## Protein composition of normal human bile duct tissue from formalin-fixed paraffin-embedded resections [1-293 of 880]

Normal bile duct tissue was cut from archived formalin-fixed, paraffin-embedded surgical specimens, macrodissected, and its proteins were retrieved by heat and digested for label-free LC-MS/MS. These samples served as non-cancer controls in a study of distal cholangiocarcinoma, a cancer of the bile duct epithelium near the pancreas and duodenum. The bile duct is a tube lined by cholangiocytes and surrounded by a collagen-rich fibrous wall with scattered smooth muscle, vessels and nerves.

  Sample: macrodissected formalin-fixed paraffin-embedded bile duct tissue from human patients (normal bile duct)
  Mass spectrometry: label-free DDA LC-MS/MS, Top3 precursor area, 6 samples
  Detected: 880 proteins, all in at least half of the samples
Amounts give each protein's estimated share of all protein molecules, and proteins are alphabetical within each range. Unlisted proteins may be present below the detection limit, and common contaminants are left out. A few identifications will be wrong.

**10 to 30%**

| Gene name | Accession | Protein name |
| --- | --- | --- |
| COL1A1 | P02452 | Collagen alpha-1(I) chain |
| COL1A2 | P08123 | Collagen alpha-2(I) chain |

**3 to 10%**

| Gene | Accession | Name |
| --- | --- | --- |
| COL3A1 | P02461 | Collagen alpha-1(III) chain |
| H2AC12 | Q96KK5 | Histone H2A type 1-H |
| H2AZ1 | P0C0S5 | Histone H2A.Z |
| HBB | P68871 | Hemoglobin subunit beta |

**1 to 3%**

| Gene | Protein id | Protein |
| --- | --- | --- |
| ACTB | P60709 | Actin, cytoplasmic 1 |
| ACTG1 | P63261 | Actin, cytoplasmic 2 |
| ALB | P02768 | Albumin |
| H2AC18 | Q6FI13 | Histone H2A type 2-A |
| H2BC12 | O60814 | Histone H2B type 1-K |
| H3-3A | P84243 | Histone H3.3 |
| H3C1 | P68431 | Histone H3.1 |
| H3C15 | Q71DI3 | Histone H3.2 |
| H4C1 | P62805 | Histone H4 |
| HBA1 | P69905 | Hemoglobin subunit alpha |
| HBD | P02042 | Hemoglobin subunit delta |

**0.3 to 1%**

| Gene | Accession | Protein name |
| --- | --- | --- |
| ANXA4 | P09525 | Annexin A4 |
| BGN | P21810 | Biglycan |
| DEFA1 | P59665 | Neutrophil defensin 1 |
| DES | P17661 | Desmin |
| GAPDH | P04406 | Glyceraldehyde-3-phosphate dehydrogenase |
| H1-2 | P16403 | Histone H1.2 |
| H2BC26 | Q8N257 | Histone H2B type 3-B |
| IGHG1 | P01857 | Immunoglobulin heavy constant gamma 1 |
| IGHG3 | P01860 | Immunoglobulin heavy constant gamma 3 |
| IGKC | P01834 | Immunoglobulin kappa constant |
| KRT18 | P05783 | Keratin, type I cytoskeletal 18 |
| KRT19 | P08727 | Keratin, type I cytoskeletal 19 |
| KRT7 | P08729 | Keratin, type II cytoskeletal 7 |
| KRT8 | P05787 | Keratin, type II cytoskeletal 8 |
| LUM | P51884 | Lumican |
| OGN | P20774 | Mimecan |
| VIM | P08670 | Vimentin |

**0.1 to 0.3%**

| Gene | Protein id | Protein name |
| --- | --- | --- |
| ACTBL2 | Q562R1 | Beta-actin-like protein 2 |
| ADH1B | P00325 | All-trans-retinol dehydrogenase [NAD(+)] ADH1B |
| AGR2 | O95994 | Anterior gradient protein 2 homolog |
| ANXA2 | P07355 | Annexin A2 |
| ANXA5 | P08758 | Annexin A5 |
| APCS | P02743 | Serum amyloid P-component |
| APOA1 | P02647 | Apolipoprotein A-I |
| CALM1 | P62158 | Calmodulin |
| CES1 | P23141 | Liver carboxylesterase 1 |
| COL14A1 | Q05707 | Collagen alpha-1(XIV) chain |
| COL5A1 | P20908 | Collagen alpha-1(V) chain |
| COL5A2 | P05997 | Collagen alpha-2(V) chain |
| COL6A1 | P12109 | Collagen alpha-1(VI) chain |
| COL6A2 | P12110 | Collagen alpha-2(VI) chain |
| COL6A3 | P12111 | Collagen alpha-3(VI) chain |
| DPT | Q07507 | Dermatopontin |
| EEF1A1 | P68104 | Elongation factor 1-alpha 1 |
| ENO1 | P06733 | Alpha-enolase |
| FBN1 | P35555 | Fibrillin-1 |
| FGA | P02671 | Fibrinogen alpha chain |
| FGB | P02675 | Fibrinogen beta chain |
| FGG | P02679 | Fibrinogen gamma chain |
| H1-0 | P07305 | Histone H1.0 |
| H1-5 | P16401 | Histone H1.5 |
| HNRNPA2B1 | P22626 | Heterogeneous nuclear ribonucleoproteins A2/B1 |
| HP | P00738 | Haptoglobin |
| HSPA1A | P0DMV8 | Heat shock 70 kDa protein 1A |
| HSPA5 | P11021 | Endoplasmic reticulum chaperone BiP |
| HSPA8 | P11142 | Heat shock cognate 71 kDa protein |
| HSPB1 | P04792 | Heat shock protein beta-1 |
| IGHA1 | P01876 | Immunoglobulin heavy constant alpha 1 |
| IGHG2 | P01859 | Immunoglobulin heavy constant gamma 2 |
| IGHG4 | P01861 | Immunoglobulin heavy constant gamma 4 |
| IGLC2 | P0CG05 | Ig lambda-2 chain C regions |
| IGLL5 | B9A064 | Immunoglobulin lambda-like polypeptide 5 |
| LGALS1 | P09382 | Galectin-1 |
| LMNA | P02545 | Prelamin-A/C |
| MYL6 | P60660 | Myosin light polypeptide 6 |
| PEBP1 | P30086 | Phosphatidylethanolamine-binding protein 1 |
| PKM | P14618 | Pyruvate kinase PKM |
| PPIA | P62937 | Peptidyl-prolyl cis-trans isomerase A |
| PRDX1 | Q06830 | Peroxiredoxin-1 |
| PRDX2 | P32119 | Peroxiredoxin-2 |
| PRELP | P51888 | Prolargin |
| RPS27A | P62979 | Ubiquitin-ribosomal protein eS31 fusion protein |
| S100A6 | P06703 | Protein S100-A6 |
| S100A9 | P06702 | Protein S100-A9 |
| TF | P02787 | Serotransferrin |
| TPI1 | P60174 | Triosephosphate isomerase |
| TPM1 | P09493 | Tropomyosin alpha-1 chain |
| TPM2 | P07951 | Tropomyosin beta chain |
| TPM3 | P06753 | Tropomyosin alpha-3 chain |
| TPM4 | P67936 | Tropomyosin alpha-4 chain |
| TPSAB1 | Q15661 | Tryptase alpha/beta-1 |
| TUBA1B | P68363 | Tubulin alpha-1B chain |
| VTN | P04004 | Vitronectin |

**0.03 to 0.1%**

| Gene name | Accession | Protein |
| --- | --- | --- |
| A2M | P01023 | Alpha-2-macroglobulin |
| ACTN1 | P12814 | Alpha-actinin-1 |
| ACTN4 | O43707 | Alpha-actinin-4 |
| ADH1A | P07327 | Alcohol dehydrogenase 1A |
| ADH1C | P00326 | Alcohol dehydrogenase 1C |
| AHNAK | Q09666 | Neuroblast differentiation-associated protein AHNAK |
| AKR1C1 | Q04828 | Aldo-keto reductase family 1 member C1 |
| AKR1C3 | P42330 | Aldo-keto reductase family 1 member C3 |
| ALDH1A1 | P00352 | Aldehyde dehydrogenase 1A1 |
| ALDH2 | P05091 | Aldehyde dehydrogenase, mitochondrial |
| ALDOA | P04075 | Fructose-bisphosphate aldolase A |
| AMBP | P02760 | Protein AMBP |
| ANXA1 | P04083 | Annexin A1 |
| ASPN | Q9BXN1 | Asporin |
| ATP1A1 | P05023 | Sodium/potassium-transporting ATPase subunit alpha-1 |
| ATP5F1A | P25705 | ATP synthase F(1) complex subunit alpha, mitochondrial |
| C3 | P01024 | Complement C3 |
| CA1 | P00915 | Carbonic anhydrase 1 |
| CA2 | P00918 | Carbonic anhydrase 2 |
| CALD1 | Q05682 | Caldesmon |
| CFL1 | P23528 | Cofilin-1 |
| CLU | P10909 | Clusterin |
| COL4A1 | P02462 | Collagen alpha-1(IV) chain |
| COL4A2 | P08572 | Collagen alpha-2(IV) chain |
| CTSD | P07339 | Cathepsin D |
| CTSG | P08311 | Cathepsin G |
| DCN | P07585 | Decorin |
| DPYSL2 | Q16555 | Dihydropyrimidinase-related protein 2 |
| ELANE | P08246 | Neutrophil elastase |
| EMILIN1 | Q9Y6C2 | EMILIN-1 |
| EZR | P15311 | Ezrin |
| FAU | P62861 | Ubiquitin-like FUBI-ribosomal protein eS30 fusion protein |
| FLNA | P21333 | Filamin-A |
| FN1 | P02751 | Fibronectin |
| GRN | P28799 | Progranulin |
| GSN | P06396 | Gelsolin |
| GSTA2 | P09210 | Glutathione S-transferase A2 |
| GSTP1 | P09211 | Glutathione S-transferase P |
| H1-10 | Q92522 | Histone H1.10 |
| HMGA1 | P17096 | High mobility group protein HMG-I/HMG-Y |
| HMGB1 | P09429 | High mobility group protein B1 |
| HNRNPA1 | P09651 | Heterogeneous nuclear ribonucleoprotein A1 |
| HNRNPA3 | P51991 | Heterogeneous nuclear ribonucleoprotein A3 |
| HNRNPC | P07910 | Heterogeneous nuclear ribonucleoproteins C1/C2 |
| HNRNPD | Q14103 | Heterogeneous nuclear ribonucleoprotein D0 |
| HNRNPDL | O14979 | Heterogeneous nuclear ribonucleoprotein D-like |
| HNRNPK | P61978 | Heterogeneous nuclear ribonucleoprotein K |
| HNRNPU | Q00839 | Heterogeneous nuclear ribonucleoprotein U |
| HPX | P02790 | Hemopexin |
| HSP90AA1 | P07900 | Heat shock protein HSP 90-alpha |
| HSP90AB1 | P08238 | Heat shock protein HSP 90-beta |
| HSP90B1 | P14625 | Endoplasmin |
| HSPG2 | P98160 | Basement membrane-specific heparan sulfate proteoglycan core protein |
| IGHA2 | P01877 | Immunoglobulin heavy constant alpha 2 |
| IGHM | P01871 | Immunoglobulin heavy constant mu |
| IGKV3-20 | P01619 | Immunoglobulin kappa variable 3-20 |
| IGLC6 | P0CF74 | Immunoglobulin lambda constant 6 |
| JCHAIN | P01591 | Immunoglobulin J chain |
| LDHA | P00338 | L-lactate dehydrogenase A chain |
| LDHB | P07195 | L-lactate dehydrogenase B chain |
| LGALS3 | P17931 | Galectin-3 |
| LGALS4 | P56470 | Galectin-4 |
| LMNB1 | P20700 | Lamin-B1 |
| LMNB2 | Q03252 | Lamin-B2 |
| LTF | P02788 | Lactotransferrin |
| LYZ | P61626 | Lysozyme C |
| MACROH2A1 | O75367 | Core histone macro-H2A.1 |
| MACROH2A2 | Q9P0M6 | Core histone macro-H2A.2 |
| MPO | P05164 | Myeloperoxidase |
| MSN | P26038 | Moesin |
| MYH10 | P35580 | Myosin-10 |
| MYH11 | P35749 | Myosin-11 |
| MYH9 | P35579 | Myosin-9 |
| MYL12A | P19105 | Myosin regulatory light chain 12A |
| MYL9 | P24844 | Myosin regulatory light polypeptide 9 |
| NCL | P19338 | Nucleolin |
| NONO | Q15233 | Non-POU domain-containing octamer-binding protein |
| NPM1 | P06748 | Nucleophosmin |
| P4HB | P07237 | Protein disulfide-isomerase |
| PARK7 | Q99497 | Parkinson disease protein 7 |
| PCBP1 | Q15365 | Poly(rC)-binding protein 1 |
| PDIA3 | P30101 | Protein disulfide-isomerase A3 |
| PFN1 | P07737 | Profilin-1 |
| PGK1 | P00558 | Phosphoglycerate kinase 1 |
| PLEC | Q15149 | Plectin |
| PLG | P00747 | Plasminogen |
| RBMX | P38159 | RNA-binding motif protein, X chromosome |
| RPL13 | P26373 | Large ribosomal subunit protein eL13 |
| RPL15 | P61313 | Large ribosomal subunit protein eL15 |
| RPL19 | P84098 | Large ribosomal subunit protein eL19 |
| RPL22 | P35268 | Large ribosomal subunit protein eL22 |
| RPL23A | P62750 | Large ribosomal subunit protein uL23 |
| RPL31 | P62899 | Large ribosomal subunit protein eL31 |
| RPL34 | P49207 | Large ribosomal subunit protein eL34 |
| RPL6 | Q02878 | Large ribosomal subunit protein eL6 |
| RPL7A | P62424 | Large ribosomal subunit protein eL8 |
| RPL8 | P62917 | Large ribosomal subunit protein uL2 |
| RPLP2 | P05387 | Large ribosomal subunit protein P2 |
| RPS11 | P62280 | Small ribosomal subunit protein uS17 |
| RPS13 | P62277 | Small ribosomal subunit protein uS15 |
| RPS14 | P62263 | Small ribosomal subunit protein uS11 |
| RPS18 | P62269 | Small ribosomal subunit protein uS13 |
| RPS19 | P39019 | Small ribosomal subunit protein eS19 |
| RPS2 | P15880 | Small ribosomal subunit protein uS5 |
| RPS25 | P62851 | Small ribosomal subunit protein eS25 |
| RPS3 | P23396 | Small ribosomal subunit protein uS3 |
| RPS8 | P62241 | Small ribosomal subunit protein eS8 |
| RPS9 | P46781 | Small ribosomal subunit protein uS4 |
| RPSA | P08865 | Small ribosomal subunit protein uS2 |
| RTN4 | Q9NQC3 | Reticulon-4 |
| S100A4 | P26447 | Protein S100-A4 |
| S100A8 | P05109 | Protein S100-A8 |
| SERPINA1 | P01009 | Alpha-1-antitrypsin |
| SERPINA3 | P01011 | Alpha-1-antichymotrypsin |
| SET | Q01105 | Protein SET |
| SFPQ | P23246 | Splicing factor, proline- and glutamine-rich |
| SOD3 | P08294 | Extracellular superoxide dismutase [Cu-Zn] |
| SRSF1 | Q07955 | Serine/arginine-rich splicing factor 1 |
| SRSF2 | Q01130 | Serine/arginine-rich splicing factor 2 |
| SRSF3 | P84103 | Serine/arginine-rich splicing factor 3 |
| SRSF6 | Q13247 | Serine/arginine-rich splicing factor 6 |
| TAGLN | Q01995 | Transgelin |
| TAGLN2 | P37802 | Transgelin-2 |
| TGM2 | P21980 | Protein-glutamine gamma-glutamyltransferase 2 |
| TKT | P29401 | Transketolase |
| TMSB4X | P62328 | Thymosin beta-4 |
| TUBA4A | P68366 | Tubulin alpha-4A chain |
| TUBB | P07437 | Tubulin beta chain |
| TUBB4B | P68371 | Tubulin beta-4B chain |
| TXN | P10599 | Thioredoxin |
| YWHAB | P31946 | 14-3-3 protein beta/alpha |
| YWHAE | P62258 | 14-3-3 protein epsilon |
| YWHAH | Q04917 | 14-3-3 protein eta |
| YWHAQ | P27348 | 14-3-3 protein theta |
| YWHAZ | P63104 | 14-3-3 protein zeta/delta |

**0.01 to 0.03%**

| Gene name | Accession | Description |
| --- | --- | --- |
| AHSG | P02765 | Alpha-2-HS-glycoprotein |
| AKR1B10 | O60218 | Aldo-keto reductase family 1 member B10 |
| ALYREF | Q86V81 | THO complex subunit 4 |
| APOA4 | P06727 | Apolipoprotein A-IV |
| ARHGDIA | P52565 | Rho GDP-dissociation inhibitor 1 |
| ARHGDIB | P52566 | Rho GDP-dissociation inhibitor 2 |
| ATP5F1B | P06576 | ATP synthase F(1) complex subunit beta, mitochondrial |
| AZU1 | P20160 | Azurocidin |
| C4B | P0C0L5 | Complement C4-B |
| CBR1 | P16152 | Carbonyl reductase [NADPH] 1 |
| CLIC1 | O00299 | Chloride intracellular channel protein 1 |
| CLTA | P09496 | Clathrin light chain A |
| CNDP2 | Q96KP4 | Cytosolic non-specific dipeptidase |
| CORO1A | P31146 | Coronin-1A |
| CPA3 | P15088 | Mast cell carboxypeptidase A |
| EEF2 | P13639 | Elongation factor 2 |
| EFEMP1 | Q12805 | EGF-containing fibulin-like extracellular matrix protein 1 |
| FBLN1 | P23142 | Fibulin-1 |
| FBLN5 | Q9UBX5 | Fibulin-5 |
| GNA13 | Q14344 | Guanine nucleotide-binding protein subunit alpha-13 |
| GNAI2 | P04899 | Guanine nucleotide-binding protein G(i) subunit alpha-2 |
| GNB2 | P62879 | Guanine nucleotide-binding protein G(I)/G(S)/G(T) subunit beta-2 |
| GPI | P06744 | Glucose-6-phosphate isomerase |
| HNRNPH1 | P31943 | Heterogeneous nuclear ribonucleoprotein H |
| HNRNPH3 | P31942 | Heterogeneous nuclear ribonucleoprotein H3 |
| HNRNPL | P14866 | Heterogeneous nuclear ribonucleoprotein L |
| HNRNPM | P52272 | Heterogeneous nuclear ribonucleoprotein M |
| HNRNPR | O43390 | Heterogeneous nuclear ribonucleoprotein R |
| HP1BP3 | Q5SSJ5 | Heterochromatin protein 1-binding protein 3 |
| HSPB6 | O14558 | Heat shock protein beta-6 |
| IDH1 | O75874 | Isocitrate dehydrogenase [NADP] cytoplasmic |
| LASP1 | Q14847 | LIM and SH3 domain protein 1 |
| MFAP4 | P55083 | Microfibril-associated glycoprotein 4 |
| MYH14 | Q7Z406 | Myosin-14 |
| ORM1 | P02763 | Alpha-1-acid glycoprotein 1 |
| PCBP2 | Q15366 | Poly(rC)-binding protein 2 |
| PDIA4 | P13667 | Protein disulfide-isomerase A4 |
| PPIB | P23284 | Peptidyl-prolyl cis-trans isomerase B |
| PRDX4 | Q13162 | Peroxiredoxin-4 |
| PRDX5 | P30044 | Peroxiredoxin-5, mitochondrial |
| PRDX6 | P30041 | Peroxiredoxin-6 |
| RAC2 | P15153 | Ras-related C3 botulinum toxin substrate 2 |
| RACK1 | P63244 | Small ribosomal subunit protein RACK1 |
| RAN | P62826 | GTP-binding nuclear protein Ran |
| RPL12 | P30050 | Large ribosomal subunit protein uL11 |
| RPL14 | P50914 | Large ribosomal subunit protein eL14 |
| RPL18 | Q07020 | Large ribosomal subunit protein eL18 |
| RPL27A | P46776 | Large ribosomal subunit protein uL15 |
| RPL35A | P18077 | Large ribosomal subunit protein eL33 |
| RPL4 | P36578 | Large ribosomal subunit protein uL4 |
| RPL7 | P18124 | Large ribosomal subunit protein uL30 |
| RPS20 | P60866 | Small ribosomal subunit protein uS10 |
| RPS26 | P62854 | Small ribosomal subunit protein eS26 |
| RPS4X | P62701 | Small ribosomal subunit protein eS4, X isoform |
| RPS6 | P62753 | Small ribosomal subunit protein eS6 |
| RPS7 | P62081 | Small ribosomal subunit protein eS7 |
| SEMG1 | P04279 | Semenogelin-1 |
| SERPINC1 | P01008 | Antithrombin-III |
| SH3BGRL | O75368 | Adapter SH3BGRL |
| SPTAN1 | Q13813 | Spectrin alpha chain, non-erythrocytic 1 |
| SPTBN1 | Q01082 | Spectrin beta chain, non-erythrocytic 1 |
| SRSF7 | Q16629 | Serine/arginine-rich splicing factor 7 |
| SUB1 | P53999 | Activated RNA polymerase II transcriptional coactivator p15 |
| SYNCRIP | O60506 | Heterogeneous nuclear ribonucleoprotein Q |
| TALDO1 | P37837 | Transaldolase |
| VCAN | P13611 | Versican core protein |
| VCL | P18206 | Vinculin |
| VCP | P55072 | Transitional endoplasmic reticulum ATPase |

Values are each protein's share of the total protein measured, not absolute amounts. Fibrillar collagens I and III, together with the small leucine-rich proteoglycans lumican, mimecan, biglycan and prolargin, reflect the dense connective tissue of the duct wall. The cholangiocyte keratins KRT7, KRT19, KRT8 and KRT18 mark the epithelial lining, and desmin and caldesmon point to smooth muscle. Hemoglobins, albumin, fibrinogens and immunoglobulins come from blood retained in the tissue, and the high histone signal is typical of protein retrieved from fixed tissue.